Microtubule-associated protein tau (MAPT) in Homo sapiens (entries 1 to 218 of 437)

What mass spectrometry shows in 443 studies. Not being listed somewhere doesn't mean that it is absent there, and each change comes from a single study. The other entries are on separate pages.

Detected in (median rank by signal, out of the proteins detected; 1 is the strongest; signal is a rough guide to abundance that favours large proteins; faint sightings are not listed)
  motor cortex — no. 34 of 3000 (1 study)
  hippocampus — no. 45 of 4100 (3 studies, 43 to 70)
  dorsolateral prefrontal cortex — no. 38 of 2800 (1 study)
  iPSC-derived neurons — no. 62 of 6800 (4 studies, 35 to 1200)
  hippocampal graft (Homo sapiens with Mus musculus) — no. 74 of 7600 (1 study)
  induced neurons — no. 71 of 5900 (5 studies, 56 to 1200)
  subplate — no. 33 of 830 (1 study)
  middle temporal gyrus — no. 73 of 3200 (1 study)
  cerebral cortex — no. 92 of 4600 (6 studies, 34 to 360)
  frontal cortex — no. 94 of 3500 (6 studies, 33 to 290)
  iPSC-derived dopaminergic neurons — no. 170 of 8800 (1 study)
  prefrontal cortex — no. 75 of 1600 (3 studies, 42 to 140)
  striatum — no. 54 of 840 (1 study)
  cortical neurons — no. 91 of 2200 (1 study)
  sensorimotor cortex — no. 120 of 3200 (1 study)
  brain — no. 130 of 4300 (6 studies, 17 to 220)
  spinal cord — no. 59 of 820 (1 study)
  midbrain organoids — no. 150 of 4400 (2 studies, 130 to 160)
  glioblastoma tumor — no. 130 of 3100 (1 study)
  cerebellar white matter — no. 71 of 890 (1 study)
  iPSC-derived midbrain dopaminergic neurons — no. 220 of 6800 (2 studies, 130 to 310)
  dentate gyrus — no. 190 of 4900 (1 study)
  cerebellum — no. 190 of 3700 (5 studies, 110 to 410)
  cerebellar cortex — no. 100 of 1100 (2 studies, 95 to 110)
  Ewing sarcoma cells — no. 290 of 7300 (1 study)
  cortical organoids — no. 280 of 4800 (5 studies, 51 to 720)
  temporal lobe — no. 250 of 3800 (1 study)
  white matter — no. 190 of 2000 (6 studies, 110 to 480)
  temporal cortex — no. 290 of 4800 (2 studies, 190 to 390)
  iPSC-derived neural cells — no. 410 of 8300 (1 study)
  pluripotent stem cell-derived neurons — no. 320 of 4100 (1 study)
  medulloblastoma tumor — no. 470 of 8300 (1 study)
  neurons — no. 400 of 5800 (1 study)
  substantia nigra — no. 300 of 3200 (4 studies, 190 to 390)
  kidney tubules — no. 400 of 5000 (1 study)
  occipital cortex — no. 360 of 3800 (1 study)
  olfactory bulb — no. 320 of 3000 (2 studies, 240 to 400)
  parietal cortex — no. 360 of 3700 (1 study)
  medulla oblongata — no. 340 of 2900 (1 study)
  brain parenchyma — no. 150 of 570 (1 study)
  neural retina — no. 190 of 810 (1 study)
  Ewing sarcoma xenograft tumors (Homo sapiens with Mus musculus) — no. 510 of 5600 (1 study)
  iPSC-derived neuronal cells — no. 610 of 7600 (1 study)
  dorsal subventricular zone — no. 200 of 770 (1 study)
  OV81.2 cells — no. 640 of 7200 (1 study)
  trigeminal ganglion — no. 360 of 2300 (1 study)
  LGG275 astrocytoma cells — no. 560 of 5300 (1 study)
  frontal lobe — no. 430 of 3000 (1 study)
  medulloblastoma — no. 700 of 7700 (2 studies, 450 to 950)
  LNCaP AI cells — no. 660 of 6700 (1 study)
  brainstem — no. 520 of 4000 (1 study)
  skeletal muscle interstitial fluid — no. 160 of 380 (1 study)
  medial ganglionic eminence — no. 260 of 760 (1 study)
  iPSC-derived cortical neurons — no. 700 of 5500 (2 studies, 170 to 1200)
  double-positive cells — no. 740 of 5800 (1 study)
  retina — no. 640 of 4100 (2 studies, 380 to 900)
  MAST109 cells — no. 940 of 8700 (1 study)
  brain organoids (Homo sapiens with Oropouche virus) — no. 740 of 5200 (1 study)
  type 2 skeletal muscle fibers — no. 450 of 1900 (1 study)
  lateral ganglionic eminence — no. 290 of 770 (1 study)
  meninges — no. 520 of 2400 (1 study)
  cerebral arteries — no. 220 of 430 (1 study)
  skeletal muscle organoids — no. 330 of 920 (1 study)
  cerebral organoids — no. 850 of 5700 (8 studies, middle half 470 to 1000)
  type 1 skeletal muscle fibers — no. 490 of 1900 (1 study)
  OV231 cells — no. 980 of 7200 (1 study)
  GSC456 glioblastoma stem cells — no. 990 of 7000 (1 study)
  SK-N-BE(2) cells (Homo sapiens with Human alphaherpesvirus 3) — no. 900 of 5600 (1 study)
  Purkinje cells — no. 710 of 3400 (1 study)
  telencephalic organoids — no. 950 of 5900 (1 study)
  Mast97 cells — no. 1200 of 8700 (1 study)
  MCF7 and T47D cells — no. 1100 of 7400 (1 study)
  high-grade glioma — no. 770 of 3500 (2 studies, 450 to 1100)
  kidney tubulointerstitium — no. 1100 of 6800 (1 study)
  skeletal muscle — no. 640 of 2100 (17 studies, middle half 600 to 850)
  MKL-1 cells (Homo sapiens with Merkel cell polyomavirus) — no. 880 of 3900 (1 study)
  muscle-tendon tissue — no. 790 of 3000 (1 study)
  OVCAR-3 cells — no. 1300 of 7300 (1 study)
  KCNR cells — no. 1400 of 8700 (1 study)
  paraganglioma — no. 890 of 3500 (1 study)
  pheochromocytoma cells — no. 930 of 3600 (1 study)
  soleus muscle — no. 1100 of 4700 (2 studies, 480 to 1600)
  kidney cortex — no. 1200 of 6200 (1 study)
  skeletal muscle fibers — no. 770 of 2300 (6 studies, 380 to 1100)
  BE(2)-C cells — no. 1200 of 5400 (2 studies, 560 to 1800)
  lymph node perfusate — no. 620 of 1500 (1 study)
  neuroblastoma cells — no. 1000 of 3800 (1 study)
  kidney — no. 1100 of 4200 (4 studies, 490 to 2700)
  heart left ventricle — no. 1100 of 4300 (4 studies, 590 to 1500)
  glioblastoma — no. 900 of 2900 (6 studies, 61 to 6300)
  entorhinal cortex — no. 1200 of 4800 (1 study)
  mammary epithelial and breast cancer cell lines — no. 1200 of 4300 (1 study)
  right atrium — no. 1400 of 5200 (2 studies, 1000 to 1700)
  mammary xenograft tumor (Homo sapiens with Mus musculus) — no. 1700 of 8100 (1 study)
  glomeruli — no. 780 of 1600 (3 studies, 540 to 900)
  SK-N-BE(2) cells — no. 1600 of 6600 (2 studies, 870 to 2300)
  dermal interstitial fluid — no. 590 of 900 (1 study)
  UPMM2 cells — no. 1100 of 3000 (1 study)
  BT-474 cells — no. 1600 of 6100 (3 studies, 54 to 5500)
  COR-L24 cells — no. 2000 of 8500 (1 study)
  glomerulus — no. 910 of 1800 (4 studies, 600 to 1100)
  breast tumor — no. 1300 of 3900 (6 studies, 600 to 1700)
  iPSC-derived retinal pigment epithelium — no. 1900 of 7600 (1 study)
  prostate cancer cells — no. 2200 of 9600 (1 study)
  interventricular septum — no. 1600 of 5400 (1 study)
  left atrium — no. 1600 of 5300 (1 study)
  left ventricle — no. 1600 of 5000 (5 studies, 1000 to 2100)
  brainstem organoids — no. 1300 of 3000 (1 study)
  Merkel cell carcinoma xenograft tumor (Homo sapiens with Mus musculus) — no. 2500 of 11000 (1 study)
  Ishikawa cells — no. 2000 of 6800 (1 study)
  SK-OV-3 cells — no. 1500 of 3900 (1 study)
  T47D cells — no. 1500 of 3800 (7 studies, 540 to 3300)
  NB1 cells — no. 2300 of 8300 (2 studies, 710 to 3900)
  HCT116 cells — no. 2000 of 5900 (26 studies, middle half 1700 to 2700)
  HCA2 fibroblasts — no. 1100 of 2000 (1 study)
  VCaP cells — no. 2100 of 6300 (2 studies, 1500 to 2600)
  QBI-293 cells — no. 2200 of 7000 (1 study)
  WaGa cells (Homo sapiens with Merkel cell polyomavirus) — no. 1700 of 4200 (1 study)
  neural progenitor cells — no. 2000 of 5700 (3 studies, 480 to 4200)
  MCF-7 cells — no. 2100 of 5600 (22 studies, middle half 1700 to 2600)
  PeTa cells — no. 1700 of 3700 (1 study)
  OMM2.5 cells — no. 1600 of 3400 (1 study)
  TT cells — no. 2600 of 8100 (1 study)
  cortical plate — no. 1500 of 2600 (1 study)
  astrocytes (Homo sapiens with Severe acute respiratory syndrome coronavirus 2) — no. 2200 of 5600 (1 study)
  colon — no. 1700 of 3300 (2 studies, 500 to 2900)
  heart — no. 1900 of 4300 (2 studies, 1600 to 2300)
  SH-SY5Y cells — no. 2600 of 7500 (12 studies, middle half 1400 to 4000)
  UPMM3 cells — no. 1700 of 3200 (1 study)
  left atrial appendage — no. 1400 of 2200 (1 study)
  IMR-32 cells — no. 1700 of 3200 (1 study)
  pancreatic islets — no. 2300 of 5200 (2 studies, 810 to 3800)
  right ventricle myocardium — no. 1600 of 2600 (1 study)
  perirhinal cortex — no. 2200 of 4900 (1 study)
  mitral valve — no. 1700 of 3000 (1 study)
  astrocytes (Homo sapiens with Human immunodeficiency virus 1 with Severe acute respiratory syndrome coronavirus 2) — no. 2500 of 5600 (1 study)
  breast — no. 2700 of 6600 (2 studies, 1500 to 3900)
  PC-3 cells — no. 3100 of 7700 (2 studies, 2800 to 3300)
  HCC1937 cells — no. 2200 of 4100 (1 study)
  skin — no. 2200 of 3700 (3 studies, 1500 to 2900)
  KM12L4a cells — no. 2800 of 5600 (1 study)
  adrenal gland — no. 3000 of 6300 (1 study)
  BT-549 cells — no. 2900 of 5900 (2 studies, 2700 to 3100)
  OVCAR-8 cells — no. 3000 of 6300 (2 studies, 2700 to 3400)
  testis — no. 2900 of 5700 (1 study)
  colon submucosa/wall — no. 2100 of 3000 (1 study)
  patient-derived glioblastoma cells — no. 2400 of 4100 (1 study)
  differentiated neurons — no. 2200 of 3200 (1 study)
  astrocytes — no. 2900 of 5600 (1 study)
  22Rv1 cells — no. 2800 of 4900 (3 studies, 1800 to 3400)
  HT-29 cells — no. 3500 of 7500 (1 study)
  aortic valve — no. 2500 of 3800 (1 study)
  GP2d cells — no. 3200 of 6200 (1 study)
  colon cancer cells — no. 3200 of 6100 (1 study)
  Flp-In T-REx 293 cells — no. 3700 of 8300 (1 study)
  craniopharyngioma — no. 2500 of 3600 (1 study)
  LNCaP cells — no. 3400 of 6700 (3 studies, 2900 to 3500)
  Jurkat cells — no. 3600 of 7500 (8 studies, middle half 2900 to 4500)
  A-498 cells — no. 3600 of 7400 (1 study)
  NCI-H660 cells — no. 4100 of 9500 (1 study)
  HEK293 cells — no. 3600 of 7200 (15 studies, middle half 3200 to 4100)
  BeWo b30 cells — no. 2700 of 4000 (1 study)
  prostate — no. 2900 of 4700 (2 studies, 1400 to 4500)
  LX-2 cells — no. 3700 of 7300 (2 studies, 2500 to 4900)
  SK-N-BE(2)-C cells — no. 3000 of 4700 (1 study)
  HEK293T cells — no. 3700 of 7100 (15 studies, middle half 2500 to 4200)
  H460 cells — no. 3600 of 6500 (1 study)
  NCI-H1568 cells — no. 3800 of 7200 (1 study)
  MIA PaCa-2 cells — no. 3400 of 5700 (4 studies, 2900 to 4100)
  HEK293 Flp-In cells — no. 4100 of 8400 (1 study)
  esophagus — no. 3500 of 6000 (1 study)
  choroid plexus organoids — no. 3600 of 6300 (1 study)
  cervical squamous cell carcinoma cells — no. 3800 of 6300 (1 study)
  myocardium — no. 3700 of 6000 (1 study)
  stem cell-derived cerebral organoids — no. 3500 of 5600 (1 study)
  MelJuSo cells — no. 3900 of 6700 (1 study)
  U1 cells (Homo sapiens with Human immunodeficiency virus 1) — no. 3800 of 6400 (1 study)
  U-937 cells — no. 3900 of 6100 (4 studies, 2000 to 4200)
  iPSC-derived cardiac cells — no. 4100 of 6800 (1 study)
  SKOV3-IP1 cells — no. 4100 of 6300 (1 study)
  HAP1 cells — no. 4300 of 7200 (7 studies, 2900 to 5200)
  NCI-H2030 cells — no. 4100 of 6200 (1 study)
  U2OS cells — no. 4900 of 8700 (1 study)
  SW480 cells — no. 4700 of 7900 (5 studies, 2900 to 5300)
  HFFF-TERT fibroblasts (Homo sapiens with Human betaherpesvirus 5) — no. 4700 of 7800 (1 study)
  KM12 cells — no. 4400 of 6700 (1 study)
  thoracic aorta — no. 4400 of 6800 (1 study)
  A549 cells — no. 4700 of 7600 (4 studies, 3600 to 5700)
  NCI-H929 cells — no. 5000 of 8500 (1 study)
  KBM-7 cells — no. 4700 of 7500 (1 study)
  SUM159PT cells — no. 4500 of 6800 (2 studies, 4200 to 4800)
  Flp-In 293 cells — no. 4900 of 7700 (1 study)
  ovarian tumor — no. 5300 of 8900 (1 study)
  SW620 cells — no. 5000 of 7900 (1 study)
  HepG2 cells — no. 5000 of 7700 (5 studies, 4100 to 6200)
  melanoma — no. 4900 of 7300 (1 study)
  DAOY cells — no. 4900 of 7000 (1 study)
  prostate cancer organoids — no. 4900 of 7100 (1 study)
  NCI-H1975 cells — no. 5400 of 7900 (1 study)
  OPM-2 cells — no. 5500 of 8100 (1 study)
  KYSE-270 cells — no. 5700 of 8300 (1 study)
  T-REx-293 cells — no. 6000 of 8900 (1 study)
  1321N1 cells — no. 6600 of 11000 (1 study)
  D283 Med cells — no. 6200 of 9600 (1 study)

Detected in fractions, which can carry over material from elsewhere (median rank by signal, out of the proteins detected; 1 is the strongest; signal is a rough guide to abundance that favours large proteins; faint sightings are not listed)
  hippocampus, RIPA buffer extract — no. 11 of 4200 (1 study)
  frontal cortex, sarkosyl-insoluble fraction — no. 8 of 1400 (2 studies, 2 to 14)
  hippocampus, lysis buffer extract — no. 15 of 4300 (1 study)
  prefrontal cortex, extracellular vesicles — no. 10 of 820 (1 study)
  caudate nucleus, extracellular vesicles — no. 13 of 840 (1 study)
  hippocampus, extracellular vesicles — no. 14 of 870 (1 study)
  frontal cortex, aggregate-depleted supernatant — no. 26 of 1500 (1 study)
  brain, total lysate — no. 22 of 1100 (1 study)
  angular gyrus, sarkosyl-insoluble fraction — no. 79 of 7500 (1 study)
  Brodmann area 39 cortex, sarkosyl-insoluble fraction — no. 50 of 1200 (1 study)
  brain, sarkosyl-insoluble fraction — no. 79 of 2500 (1 study)
  frontal cortex, high-speed pellet — no. 56 of 1100 (1 study)
  brain, extracellular vesicles — no. 110 of 2400 (2 studies, 100 to 120)
  cerebral cortex, synaptoneurosomes — no. 190 of 5400 (1 study)